# MAGOH (Protein mago nashi homolog), Homo sapiens (entries 1 to 183 of 366)

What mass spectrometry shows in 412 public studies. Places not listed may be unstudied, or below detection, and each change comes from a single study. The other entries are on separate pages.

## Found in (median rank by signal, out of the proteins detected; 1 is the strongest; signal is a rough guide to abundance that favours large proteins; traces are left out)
- patient-derived glioblastoma cells | no. 190 of 4100 (1 study)
- T-ALL cells | no. 310 of 7500 (1 study)
- BxPC-3 cells | no. 250 of 3300 (3 studies, 240 to 1000)
- Huh7 cells (Homo sapiens with SARS coronavirus) | no. 400 of 6500 (1 study)
- prostate cancer cells | no. 480 of 8400 (2 studies, 260 to 700)
- IMR-32 cells | no. 310 of 3200 (1 study)
- U1 cells (Homo sapiens with Human immunodeficiency virus 1) | no. 470 of 6400 (1 study)
- neuroblastoma cells | no. 250 of 1600 (1 study)
- SW620 cells | no. 570 of 7200 (2 studies, 480 to 660)
- glioma stem cells | no. 560 of 6800 (2 studies, 380 to 740)
- cultured cancer cells | no. 630 of 8300 (1 study)
- 143B cells | no. 490 of 4500 (1 study)
- NLF cells | no. 440 of 3600 (1 study)
- A673 cells | no. 590 of 6300 (1 study)
- BE(2)-C cells | no. 560 of 5400 (2 studies, 430 to 690)
- SeAx cells | no. 450 of 3500 (1 study)
- RH36 cells | no. 500 of 4300 (1 study)
- CD4+ CAR-T cells | no. 560 of 5100 (1 study)
- Ewing sarcoma xenograft tumors (Homo sapiens with Mus musculus) | no. 590 of 5600 (1 study)
- DAOY cells | no. 680 of 7000 (1 study)
- peripheral blood leukemia cells | no. 610 of 5500 (1 study)
- A549-ACE2 cells | no. 650 of 6300 (1 study)
- mobilized peripheral blood CD34+ cells | no. 760 of 8300 (1 study)
- A549-ACE2 cells (Homo sapiens with Severe acute respiratory syndrome coronavirus 2) | no. 660 of 6300 (1 study)
- NT2-D1 cells | no. 580 of 4800 (1 study)
- brain organoids (Homo sapiens with Oropouche virus) | no. 620 of 5200 (1 study)
- leukemic stem/progenitor cells | no. 760 of 7800 (1 study)
- medulloblastoma | no. 730 of 7200 (1 study)
- 293T cells (Homo sapiens with Severe acute respiratory syndrome coronavirus 2) | no. 760 of 7600 (1 study)
- dermal microvascular endothelial cells | no. 700 of 6500 (1 study)
- HEK293 cells | no. 710 of 6400 (19 studies, middle half 590 to 1400)
- OPM-2 cells | no. 810 of 8100 (1 study)
- LP-1 cells | no. 820 of 8100 (1 study)
- 293T cells | no. 670 of 5400 (2 studies, 550 to 790)
- blastocyst | no. 700 of 5800 (1 study)
- HaCaT cells | no. 670 of 5200 (4 studies, 130 to 5200)
- HK-2 cells | no. 640 of 4600 (2 studies, 620 to 670)
- NBL-S cells | no. 600 of 3900 (1 study)
- Huh7 cells (Homo sapiens with Severe acute respiratory syndrome coronavirus 2) | no. 840 of 7600 (1 study)
- LN-229 cells | no. 520 of 2900 (1 study)
- 1321N1 cells | no. 1000 of 11000 (1 study)
- RKO cells | no. 780 of 6500 (4 studies, 610 to 1300)
- HUVEC-CS cells | no. 770 of 5900 (1 study)
- ERα-CALUX cells | no. 690 of 4700 (1 study)
- JeKo-1 cells | no. 750 of 5500 (1 study)
- ventricular zone | no. 510 of 2600 (1 study)
- U-87 MG cells | no. 880 of 7400 (3 studies, 610 to 940)
- RPMI-8226 cells | no. 810 of 6200 (2 studies, 460 to 1200)
- iPSC-derived neuronal cells | no. 910 of 7600 (1 study)
- N/TERT-1 keratinocytes | no. 870 of 6900 (1 study)
- Calu-3 cells | no. 910 of 7400 (1 study)
- OCI-AML2 cells | no. 710 of 4400 (1 study)
- frontal lobe | no. 580 of 3000 (1 study)
- HPNE cells | no. 770 of 4900 (1 study)
- SH-SY5Y cells | no. 950 of 7300 (8 studies, middle half 750 to 1500)
- GAMG cells | no. 940 of 7000 (2 studies, 890 to 980)
- U937 cells | no. 900 of 6400 (3 studies, 440 to 1100)
- iPSC-derived neural cells | no. 1000 of 8300 (1 study)
- HSMM-C3 cells | no. 730 of 4100 (1 study)
- Jurkat cells | no. 920 of 6500 (6 studies, 370 to 1800)
- ACH-3P cells | no. 580 of 2600 (1 study)
- head and neck squamous cell carcinoma tumor | no. 1100 of 9200 (1 study)
- HT-1080 cells | no. 960 of 6900 (2 studies, 770 to 1200)
- Calu-3 cells (Homo sapiens with Severe acute respiratory syndrome coronavirus 2) | no. 1000 of 7400 (2 studies, 990 to 1000)
- SNU-C5 cells (Homo sapiens with Escherichia coli) | no. 1100 of 9100 (1 study)
- Ishikawa cells | no. 870 of 5400 (2 studies, 810 to 920)
- MIA PaCa-2 cells | no. 700 of 3500 (4 studies, 510 to 910)
- IMR-90 cells | no. 1100 of 8500 (1 study)
- RC-K8 cells | no. 1100 of 7800 (1 study)
- MCF-7 cells | no. 980 of 6700 (12 studies, middle half 760 to 2300)
- WaGa cells (Homo sapiens with Merkel cell polyomavirus) | no. 750 of 4000 (1 study)
- SNU-C5 cells | no. 1100 of 8000 (1 study)
- DKFZ-BT40 cells | no. 920 of 5600 (1 study)
- 1BR3-hTERT cells | no. 1000 of 7400 (1 study)
- CD4+CCR6+ T cells | no. 860 of 5000 (1 study)
- KM12L4a cells | no. 920 of 5600 (1 study)
- GSC456 glioblastoma stem cells | no. 1000 of 7000 (1 study)
- skull | no. 710 of 3300 (1 study)
- MKL-1 cells (Homo sapiens with Merkel cell polyomavirus) | no. 780 of 3900 (1 study)
- cortical plate | no. 640 of 2600 (1 study)
- MDA-MB-468 cells | no. 940 of 5600 (3 studies, 920 to 1200)
- LS180 cells | no. 1300 of 11000 (1 study)
- H9 embryonic stem cells | no. 860 of 4600 (1 study)
- Panc-1 cells | no. 1000 of 6600 (5 studies, 760 to 4500)
- pericytes | no. 1000 of 6500 (1 study)
- OECM-1 cells | no. 1100 of 6700 (1 study)
- acute myeloid leukemia cells | no. 840 of 4300 (1 study)
- MDA-MB-231 cells | no. 860 of 4500 (18 studies, middle half 730 to 1100)
- kidney tubular epithelial cells | no. 1200 of 9200 (1 study)
- pancreatic neuroendocrine neoplasm | no. 1100 of 7000 (1 study)
- OMM2.3 cells | no. 760 of 3300 (1 study)
- EBC-1 cells | no. 1100 of 7100 (1 study)
- K562 cells | no. 1000 of 5800 (8 studies, middle half 650 to 1300)
- lentoid bodies | no. 1300 of 8700 (1 study)
- Huh7 cells | no. 1200 of 7500 (6 studies, 620 to 3200)
- colon organoids | no. 1200 of 7500 (1 study)
- aortic smooth muscle cells | no. 1000 of 5300 (1 study)
- OCI-AML3 cells | no. 910 of 4300 (1 study)
- HCT116 cells | no. 1100 of 6700 (15 studies, middle half 910 to 1400)
- retina | no. 900 of 4100 (2 studies, 830 to 970)
- meibomian gland carcinoma cells | no. 870 of 3800 (1 study)
- HEK293T cells | no. 1000 of 5400 (23 studies, middle half 740 to 1400)
- Caco-2 cells | no. 1100 of 5900 (2 studies, 980 to 1200)
- JSQ-3 cells | no. 820 of 3300 (1 study)
- iPS cells | no. 950 of 4300 (3 studies, 710 to 4700)
- ovarian clear cell carcinoma cells | no. 1100 of 6100 (1 study)
- CD34+ hematopoietic stem/progenitor cells | no. 1200 of 7000 (1 study)
- Burkitt lymphoma tumor | no. 1000 of 4900 (1 study)
- astrocytes (Homo sapiens with Human immunodeficiency virus 1 with Severe acute respiratory syndrome coronavirus 2) | no. 1100 of 5600 (1 study)
- RD cells (Homo sapiens with Enterovirus A71) | no. 750 of 2600 (1 study)
- DKFZ-BT66 cells | no. 1100 of 5700 (1 study)
- OVCAR-8 cells | no. 950 of 4100 (2 studies, 750 to 1200)
- iPSC-derived cardiomyocytes | no. 1200 of 6100 (4 studies, 530 to 2000)
- U2OS cells | no. 1200 of 6600 (7 studies, 810 to 4500)
- hTERT RPE-1 cells | no. 1300 of 7800 (2 studies, 1100 to 1500)
- THP-1 macrophages | no. 1000 of 4800 (3 studies, 940 to 1000)
- A549 cells | no. 1300 of 7700 (8 studies, middle half 1100 to 1800)
- Huh-7 Lunet cells | no. 790 of 2700 (1 study)
- A549 cells (Homo sapiens with Human adenovirus C serotype 5) | no. 1100 of 5600 (1 study)
- Kasumi-1 cells | no. 1000 of 4300 (2 studies, 920 to 1100)
- osteosarcoma cells | no. 1300 of 7100 (1 study)
- lymphoma cell lines | no. 1500 of 9100 (1 study)
- CD3+ T cells | no. 870 of 3100 (1 study)
- AC16 cells | no. 1300 of 6500 (2 studies, 470 to 2100)
- conventional CD4+ T cells | no. 870 of 3000 (1 study)
- HPAF-II cells | no. 990 of 3800 (2 studies, 710 to 1300)
- regulatory T cells | no. 910 of 3100 (1 study)
- enteroids | no. 1300 of 6300 (1 study)
- MM.1S cells | no. 1200 of 5700 (4 studies, 820 to 1700)
- SK-MEL-28 cells | no. 1700 of 11000 (1 study)
- Capan-2 cells | no. 1000 of 3700 (2 studies, 900 to 1100)
- T47D cells | no. 1300 of 6200 (2 studies, 750 to 1900)
- astrocytes | no. 1200 of 5600 (1 study)
- embryoid bodies | no. 1400 of 7200 (1 study)
- monocytes | no. 980 of 3400 (2 studies, 870 to 1100)
- MV4-11 cells | no. 1400 of 6600 (2 studies, 770 to 2000)
- astrocytes (Homo sapiens with Severe acute respiratory syndrome coronavirus 2) | no. 1300 of 5600 (1 study)
- MCF7 and T47D cells | no. 1500 of 7400 (1 study)
- MDA-MB-231-LM2 cells | no. 1300 of 5600 (1 study)
- umbilical vein endothelial cells | no. 1300 of 5600 (4 studies, 650 to 3300)
- HepG2 cells | no. 1500 of 7200 (11 studies, middle half 980 to 2100)
- PL45 cells | no. 880 of 2500 (1 study)
- differentiated SH-SY5Y cells | no. 640 of 1300 (1 study)
- Hep3B2.1-7 cells | no. 1500 of 6600 (1 study)
- Caco-2 cells (Homo sapiens with Severe acute respiratory syndrome coronavirus 2) | no. 1300 of 5200 (3 studies, 980 to 1400)
- breast tumor | no. 1200 of 4100 (3 studies, 790 to 1600)
- THP-1 cells (Homo sapiens with Mycobacterium marinum) | no. 1000 of 3100 (1 study)
- tumor interstitial fluid | no. 870 of 2200 (1 study)
- RERF-LC-KJ cells | no. 1000 of 3300 (1 study)
- 2-cell embryo | no. 1400 of 6100 (1 study)
- KBM-7 cells | no. 1600 of 7500 (1 study)
- tumor pericytes | no. 1400 of 5600 (1 study)
- LNCaP-abl cells | no. 820 of 1900 (1 study)
- CD4+ T cells | no. 1300 of 4800 (2 studies, 970 to 1700)
- ovarian tumor | no. 1500 of 6400 (1 study)
- skin-derived mast cells | no. 1200 of 4100 (1 study)
- intestinal epithelial cell monolayers | no. 1400 of 5500 (1 study)
- pancreatic cancer cells | no. 1500 of 5900 (2 studies, 1300 to 1700)
- iPSC-derived microglia | no. 1500 of 6500 (1 study)
- HPDE cells | no. 960 of 2500 (1 study)
- BPH1 cells | no. 760 of 1600 (1 study)
- SUM159PT cells | no. 1500 of 6000 (2 studies, 1400 to 1700)
- LX-2 cells | no. 1700 of 7300 (2 studies, 1400 to 1900)
- Huh7 cells (Homo sapiens with MERS coronavirus) | no. 1600 of 6900 (1 study)
- transplanted colon organoids | no. 1400 of 4700 (1 study)
- D283 Med cells | no. 2000 of 9600 (1 study)
- AsPC-1 cells | no. 1100 of 3200 (2 studies, 1100 to 1200)
- SF188 cells | no. 1100 of 2800 (1 study)
- KMS-34 cells | no. 1400 of 4700 (1 study)
- 22Rv1 cells | no. 1100 of 2800 (3 studies, 750 to 1600)
- pericytes (Homo sapiens with Human immunodeficiency virus 1 with Severe acute respiratory syndrome coronavirus 2) | no. 1600 of 6500 (1 study)
- retinal pigment epithelium | no. 1700 of 7100 (1 study)
- giant cell tumor of bone cells | no. 1700 of 7000 (1 study)
- breast | no. 1600 of 5900 (1 study)
- SQ20B cells | no. 1200 of 3200 (1 study)
- melanoma | no. 1800 of 7300 (1 study)
- colorectal cancer organoid cells | no. 1100 of 3000 (1 study)
- HSC-6 cells | no. 1200 of 3200 (1 study)
- Caki-1 cells | no. 990 of 2200 (1 study)
- SNU-423 cells | no. 1700 of 6600 (1 study)
- ovarian carcinoma | no. 1400 of 4400 (1 study)
- placenta | no. 1100 of 2500 (1 study)
- bile duct | no. 1400 of 4600 (1 study)